Protein content of untreated rat lung tissue (1 to 315 of 10096)

Whole lung tissue was collected from rats before any treatment. These animals are the baseline of a time course in which oleic acid is used to induce acute lung injury. Proteins were measured by data-independent acquisition mass spectrometry.

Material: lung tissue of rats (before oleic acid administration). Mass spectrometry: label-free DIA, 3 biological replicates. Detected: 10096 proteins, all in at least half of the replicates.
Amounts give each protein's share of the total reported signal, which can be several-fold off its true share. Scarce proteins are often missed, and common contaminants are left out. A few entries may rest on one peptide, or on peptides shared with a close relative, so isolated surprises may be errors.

gene	protein_name	abundance (%)
Hbb	Hemoglobin subunit beta-1	11
Hba1	Hemoglobin subunit alpha-1/2	5.3
Alb	Albumin	2.6
Actb	Actin, cytoplasmic 1	1.4
Ywhah	14-3-3 protein eta	1.3
Ubbl1	Ubiquitin B-like	1
Actc1	Actin, alpha cardiac muscle 1	0.98
Eef1a1	Elongation factor 1-alpha 1	0.92
Tubb5	Tubulin beta-5 chain	0.89
Ppia	Peptidyl-prolyl cis-trans isomerase A	0.8
Prdx6	Peroxiredoxin-6	0.72
Ager	Advanced glycosylation end product-specific receptor	0.72
Gapdh	Glyceraldehyde-3-phosphate dehydrogenase	0.66
Ces1d	Carboxylesterase 1D	0.54
Scgb1a1	Uteroglobin	0.53
Arf3	ADP-ribosylation factor 3	0.5
ENSRNOG00000065048	Peptidyl-cysteine S-nitrosylase GAPDH	0.48
Ldhb	L-lactate dehydrogenase B chain	0.48
Calm1/Calm2/Calm3	Calmodulin-1	0.48
Tf	Serotransferrin	0.47
Hspa1a	Heat shock 70 kDa protein 1A	0.46
Tpm4	Tropomyosin alpha-4 chain	0.43
Vim	Vimentin	0.42
Arhgdia	Rho GDP-dissociation inhibitor 1	0.41
Cavin2	Caveolae-associated protein 2	0.4
Msn	Moesin	0.38
Ehd2	EH domain-containing protein 2	0.37
Ywhaz	14-3-3 protein zeta/delta	0.35
Anxa5	Annexin A5	0.35
Gsta3	Glutathione S-transferase alpha-3	0.33
Atp5f1b	ATP synthase F(1) complex catalytic subunit beta, mitochondrial	0.33
Atp5f1a	ATP synthase F(1) complex subunit alpha, mitochondrial	0.33
Ldha	L-lactate dehydrogenase A chain	0.32
Hsp90ab1	Heat shock protein HSP 90-beta	0.32
P11517	Hemoglobin subunit beta-2	0.32
Tuba4a	Tubulin alpha-4A chain	0.32
H4f3	H1.3 linker histone, cluster member	0.32
Hnrnpa2b1	Heterogeneous nuclear ribonucleoproteins A2/B1	0.31
Hspa8	Heat shock cognate 71 kDa protein	0.31
Calr	Calreticulin	0.3
A1i3	Alpha-1-inhibitor 3	0.29
Ubb/Rps27a/Uba52/…	Polyubiquitin-B	0.29
Dpysl2	Dihydropyrimidinase-related protein 2	0.27
Cavin1	Caveolae-associated protein 1	0.27
Hsp90b1	Endoplasmin	0.27
Txn	Thioredoxin	0.26
Krt19	Keratin, type I cytoskeletal 19	0.25
Selenbp1	Methanethiol oxidase	0.25
Mt-co2	Cytochrome c oxidase subunit 2	0.24
Ahnak	AHNAK nucleoprotein	0.23
Prdx1	Peroxiredoxin-1	0.23
S100a9	Protein S100-A9	0.23
Tagln	Transgelin	0.22
Vcl	Vinculin	0.22
Tagln2	Transgelin-2	0.22
Prdx2	Peroxiredoxin-2	0.21
Mdh2	Malate dehydrogenase, mitochondrial	0.2
Rac1	Ras-related C3 botulinum toxin substrate 1	0.2
Or1m1	Olfactory receptor	0.2
Tubb4b	Tubulin beta-4B chain	0.2
Tkt	Transketolase	0.19
Mif	Macrophage migration inhibitory factor	0.19
Anxa1	Annexin A1	0.19
Tubb3	Tubulin beta-3 chain	0.19
Gdi2	Rab GDP dissociation inhibitor beta	0.19
Gda	Guanine deaminase	0.19
Hspa2	Heat shock-related 70 kDa protein 2	0.18
S100a11	Protein S100-A11	0.18
Cltc	Clathrin heavy chain 1	0.18
Sec14l3	SEC14-like protein 3	0.17
Gnai2	Guanine nucleotide-binding protein G(i) subunit alpha-2	0.17
Gstp1	Glutathione S-transferase P	0.17
Aldh1a1	Aldehyde dehydrogenase 1A1	0.17
Eno1	Alpha-enolase	0.17
Dstn	Destrin	0.17
Rap1a	Ras-related protein Rap-1A	0.17
Sod1	Superoxide dismutase [Cu-Zn]	0.17
Flna	Filamin A	0.17
Hspa5	Endoplasmic reticulum chaperone BiP	0.17
Np4	Defensin alpha 4	0.16
H4c2	Histone H4	0.16
Aldh2	Aldehyde dehydrogenase, mitochondrial	0.16
Crip2	Cysteine-rich protein 2	0.16
Pkm	Pyruvate kinase PKM	0.15
Slc25a4	ADP/ATP translocase 1	0.15
Ehd4	EH-domain containing 4	0.15
Hspb1	Heat shock protein beta-1	0.15
Tpm1	Tropomyosin alpha-1 chain	0.15
Ahsg	Alpha-2-HS-glycoprotein	0.14
Anxa3	Annexin A3	0.14
Arpc4	Actin-related protein 2/3 complex subunit 4	0.14
Gstm2	Glutathione S-transferase Mu 2	0.14
Ca2	Carbonic anhydrase 2	0.14
Rlc-a	Myosin regulatory light chain RLC-A	0.14
Mal2	MAL2A	0.14
H1-1	Histone H1.1	0.14
A1m	Alpha-1-macroglobulin	0.13
Gnai3	Guanine nucleotide-binding protein G(i) subunit alpha-3	0.13
Mdh1	Malate dehydrogenase, cytoplasmic	0.13
Clic5	Chloride intracellular channel protein 5	0.13
Cfl1	Cofilin-1	0.13
Lcp1	Lymphocyte cytosolic protein 1	0.12
Pnp	Purine nucleoside phosphorylase	0.12
Hpx	Hemopexin	0.12
Gsn	Gelsolin	0.12
Tln1	Talin 1	0.12
Hnrnpa3	Heterogeneous nuclear ribonucleoprotein A3	0.12
Pdia3	Protein disulfide-isomerase A3	0.12
Rab1b	Ras-related protein Rab-1B	0.12
Dpep1	Dipeptidase 1	0.12
Serpina3l	Serine protease inhibitor A3L	0.12
Vat1	Synaptic vesicle membrane protein VAT-1 homolog	0.11
Wdr1	WD repeat-containing protein 1	0.11
Ehd3	EH domain-containing protein 3	0.11
Pgk1	Phosphoglycerate kinase 1	0.11
Actn4	Alpha-actinin-4	0.11
Eef2	Elongation factor 2	0.11
Slc25a5	ADP/ATP translocase 2	0.11
Ckm	Creatine kinase M-type	0.11
Flnc	Filamin-C	0.11
Rab5a	Ras-related protein Rab-5A	0.11
S100a10	Protein S100-A10	0.11
Cyb5a	Cytochrome b5	0.1
Hint1	Adenosine 5'-monophosphoramidase HINT1	0.1
Tpi1	Triosephosphate isomerase	0.1
Rpl7a	Large ribosomal subunit protein eL8	0.1
Rpl31	Large ribosomal subunit protein eL31	0.1
Akr1c15	Aldo-keto reductase family 1 member C15	0.099
Ube2n	Ubiquitin-conjugating enzyme E2 N	0.099
Pcbp1	Poly(rC) binding protein 1	0.099
Iqgap1	IQ motif containing GTPase activating protein 1	0.098
Tspan8	Tetraspanin	0.097
Arpc3	Actin-related protein 2/3 complex subunit 3	0.095
Ptma	Prothymosin alpha	0.095
Pgam1	Phosphoglycerate mutase 1	0.094
Gsta4	Glutathione S-transferase alpha-4	0.094
Cd59	CD59 glycoprotein	0.093
Cyp2b1	Cytochrome P450 2B1	0.093
Aldoa	Fructose-bisphosphate aldolase A	0.091
Ca1	Carbonic anhydrase 1	0.09
Glud1	Glutamate dehydrogenase 1, mitochondrial	0.09
Hsp90aa1	Heat shock protein HSP 90-alpha	0.09
Sptbn1	Spectrin beta chain	0.089
Ckb	Creatine kinase B-type	0.088
Ahcy	Adenosylhomocysteinase	0.088
Serpinb6a	Serpin B6	0.088
Rpl19	Large ribosomal subunit protein eL19	0.088
Tktl2	transketolase	0.088
Rplp2	Large ribosomal subunit protein P2	0.088
Anxa2	Annexin A2	0.087
Mettl7a	Methyltransferase like 7A	0.087
Ywhaq	14-3-3 protein theta	0.087
Anxa6	Annexin A6	0.086
Hnrnpd	Heterogeneous nuclear ribonucleoprotein D0	0.085
Cap1	Adenylyl cyclase-associated protein 1	0.085
Rps9	Small ribosomal subunit protein uS4	0.085
Canx	Calnexin	0.085
Ywhae	14-3-3 protein epsilon	0.085
Rps15a	Small ribosomal subunit protein uS8	0.084
Sh3bgrl1	SH3 domain-binding glutamic acid-rich-like protein 1	0.083
LOC120103152	Cytochrome c oxidase subunit 6B1	0.083
Hnrnpu	Heterogeneous nuclear ribonucleoprotein U	0.082
C3	Complement C3	0.082
Hspe1	10 kDa heat shock protein, mitochondrial	0.081
Nppa	Natriuretic peptides A	0.08
Gnb2	Guanine nucleotide-binding protein G(I)/G(S)/G(T) subunit beta-2	0.08
Sptan1	Spectrin alpha chain, non-erythrocytic 1	0.08
Cnn1	Calponin-1	0.078
Fasn	Fatty acid synthase	0.078
S100a8	Protein S100-A8	0.078
Eif5a	Eukaryotic translation initiation factor 5A-1	0.078
Rab1A	Ras-related protein Rab-1A	0.078
Cox5a	Cytochrome c oxidase subunit 5A, mitochondrial	0.077
Gdi1	Rab GDP dissociation inhibitor alpha	0.077
Pdia6	Protein disulfide-isomerase A6	0.077
Myl6	Myosin light polypeptide 6	0.077
Hspd1	60 kDa heat shock protein, mitochondrial	0.077
Lmna	Prelamin-A/C	0.076
P4hb	Protein disulfide-isomerase	0.076
Nme2	Nucleoside diphosphate kinase B	0.076
Psme1	Proteasome activator complex subunit 1	0.075
Fhl1	Four and a half LIM domains protein 1	0.075
Hist2h3c2	Histone H3	0.075
Serpina3c	Serine (or cysteine) proteinase inhibitor, clade A, member 3C	0.075
Vcp	Transitional endoplasmic reticulum ATPase	0.074
Igg-2a	Ig gamma-2A chain C region	0.073
Atp2a2	Sarcoplasmic/endoplasmic reticulum calcium ATPase 2	0.073
Cdk17	Cyclin-dependent kinase 17	0.072
Fabp5	Fatty acid-binding protein 5	0.072
Lta4h	Leukotriene A-4 hydrolase	0.072
Aco2	Aconitate hydratase, mitochondrial	0.071
Rpsa	Small ribosomal subunit protein uS2	0.071
Fgb	Fibrinogen beta chain	0.071
Rpl18	Large ribosomal subunit protein eL18	0.071
Rps7	Small ribosomal subunit protein eS7	0.071
Ppp2r1a	Protein phosphatase 2 scaffold subunit A alpha	0.07
Ace	Angiotensin-converting enzyme	0.07
Anp32b	Acidic leucine-rich nuclear phosphoprotein 32 family member B	0.07
Rps3	Small ribosomal subunit protein uS3	0.069
Plvap	Plasmalemma vesicle-associated protein	0.068
Rps4x	Small ribosomal subunit protein eS4	0.068
Anxa4	Annexin A4	0.068
Lasp1	LIM and SH3 domain protein 1	0.067
Rhoa	Transforming protein RhoA	0.067
Atp1a1	Sodium/potassium-transporting ATPase subunit alpha-1	0.067
Rab7a	Ras-related protein Rab-7a	0.066
S100g	Protein S100-G	0.066
Arpc5	Actin-related protein 2/3 complex subunit 5	0.066
Rps18	Small ribosomal subunit protein uS13	0.066
Ddt	D-dopachrome decarboxylase	0.066
Tmpo	Lamina-associated polypeptide 2, isoform beta	0.066
Ddx17	DEAD-box helicase 17	0.065
Ezr	Ezrin	0.065
Cotl1	Coactosin-like protein	0.065
Clic4	Chloride intracellular channel protein 4	0.064
Pgrmc1	Membrane-associated progesterone receptor component 1	0.064
Etfa	Electron transfer flavoprotein subunit alpha, mitochondrial	0.063
Srsf5	Serine/arginine-rich splicing factor 5	0.063
Ctsh	Pro-cathepsin H	0.063
Tppp3	Tubulin polymerization-promoting protein family member 3	0.063
Aldh9a1	4-trimethylaminobutyraldehyde dehydrogenase	0.062
Adk	Adenosine kinase	0.062
Crp	C-reactive protein	0.061
Gc	Vitamin D-binding protein	0.061
Rps3a	Small ribosomal subunit protein eS1	0.061
Rpl11	Large ribosomal subunit protein uL5	0.061
Macf1	Microtubule-actin cross-linking factor 1	0.061
Snrpe	Small nuclear ribonucleoprotein E	0.061
Pfn1	Profilin-1	0.06
Hadhb	Trifunctional enzyme subunit beta, mitochondrial	0.06
Myh9	Myosin-9	0.06
Mfap4	Microfibril associated protein 4	0.06
Ube2v2	Ubiquitin-conjugating enzyme E2 variant 2	0.06
Ehd1	EH domain-containing protein 1	0.06
Tgm2	Protein-glutamine gamma-glutamyltransferase 2	0.06
Rps14	Small ribosomal subunit protein uS11	0.06
Mgst1	Microsomal glutathione S-transferase 1	0.059
Tubb2b	Tubulin beta-2B chain	0.059
Rps21	Small ribosomal subunit protein eS21	0.059
Krt8	Keratin, type II cytoskeletal 8	0.059
Rpl35a	Large ribosomal subunit protein eL33	0.058
Cat	Catalase	0.057
Tpm3	Tropomyosin alpha-3 chain	0.057
Rps20	Small ribosomal subunit protein uS10	0.057
Myadm	Myeloid-associated differentiation marker	0.057
Dpp4	Dipeptidyl peptidase 4	0.057
Csrp1	Cysteine and glycine-rich protein 1	0.056
Blvrb	Biliverdin reductase B	0.056
Pgd	6-phosphogluconate dehydrogenase, decarboxylating	0.055
Psmb1	Proteasome subunit beta type-1	0.055
Cdc42	Cell division control protein 42 homolog	0.055
Pebp1	Phosphatidylethanolamine-binding protein 1	0.055
Psmb2	Proteasome subunit beta type-2	0.055
Krt18	Keratin, type I cytoskeletal 18	0.055
Itgb1	Integrin beta-1	0.055
Apoe	Apolipoprotein E	0.055
Rpl27	Large ribosomal subunit protein eL27	0.054
Acaa2	3-ketoacyl-CoA thiolase, mitochondrial	0.054
Cndp2	Cytosolic non-specific dipeptidase	0.054
Tmem109	Voltage-gated monoatomic cation channel TMEM109	0.054
Acly	ATP-citrate synthase	0.054
Vapa	Vesicle-associated membrane protein-associated protein A	0.054
Rack1	Small ribosomal subunit protein RACK1	0.054
Dynll1	Dynein light chain 1, cytoplasmic	0.053
Pcbp3	Poly(rC) binding protein 3	0.053
Rpl13	Large ribosomal subunit protein eL13	0.053
Sar1b	Small COPII coat GTPase SAR1B	0.053
Xdh	Xanthine dehydrogenase/oxidase	0.053
Eci1	Enoyl-CoA delta isomerase 1, mitochondrial	0.053
Rpl13a	Large ribosomal subunit protein uL13	0.053
Gng12	Guanine nucleotide-binding protein subunit gamma	0.053
Mug1	Murinoglobulin-1	0.053
Fabp4	Fatty acid-binding protein, adipocyte	0.052
Actr3	Actin-related protein 3	0.052
Tns1	Tensin 1	0.052
Septin7	Septin-7	0.052
Nono	Non-POU domain-containing octamer-binding protein	0.052
Ptbp1	Polypyrimidine tract-binding protein 1	0.052
Hnrnpf	Heterogeneous nuclear ribonucleoprotein F	0.052
Map4	Microtubule-associated protein 4	0.052
Septin11	Septin-11	0.051
Mylk	Myosin light chain kinase, smooth muscle	0.051
Lpp	Lipoma-preferred partner homolog	0.051
Hadha	Trifunctional enzyme subunit alpha, mitochondrial	0.051
Ctnnd1	Catenin delta 1	0.051
Vdac1	Non-selective voltage-gated ion channel VDAC1	0.051
Ctnna1	Catenin alpha 1	0.051
P16391	RT1 class I histocompatibility antigen, AA alpha chain	0.051
Capn2	Calpain-2 catalytic subunit	0.05
Pdia4	Protein disulfide-isomerase A4	0.05
Idh2	Isocitrate dehydrogenase [NADP], mitochondrial	0.05
Clic3	Chloride intracellular channel 3	0.049
Taldo1	Transaldolase	0.049
Aprt	Adenine phosphoribosyltransferase	0.049
Myo1c	Unconventional myosin-Ic	0.049
Ctsb	Cathepsin B	0.049
Gnaq	Guanine nucleotide-binding protein G(q) subunit alpha	0.049
Rtn3	Reticulon-3	0.048
Rpl8	Large ribosomal subunit protein uL2	0.048
Serpina1	Alpha-1-antiproteinase	0.048
Pls3	Plastin-3	0.048
Cp	Ceruloplasmin	0.047
AABR07025010.1	Peptidyl-cysteine S-nitrosylase GAPDH	0.047
AABR07026797.1	RRM domain-containing protein	0.047
Akr1b1	Aldo-keto reductase family 1 member B1	0.047
Fgg	Fibrinogen gamma chain	0.047
Hnrnpab	Heterogeneous nuclear ribonucleoprotein A/B	0.047
Fus	Fus RNA binding protein	0.047
Sftpb	Pulmonary surfactant-associated protein B	0.047
Rps8	Small ribosomal subunit protein eS8	0.047
Aoc3	Amine oxidase [copper-containing] 3	0.046
Hnrnpdl	Heterogeneous nuclear ribonucleoprotein D-like	0.046
Prdx5	Peroxiredoxin-5, mitochondrial	0.046
Lmo7	LIM domain 7	0.046
Eef1d	Elongation factor 1-delta	0.046

Hemoglobin chains and albumin rank highest because lung tissue holds a great deal of blood. Lung-specific proteins rank high as well, including the alveolar type I cell receptor Ager and the club cell secretory protein uteroglobin (Scgb1a1). The caveolae proteins Cavin1 and Cavin2, which are abundant in alveolar epithelium and endothelium, also rank high.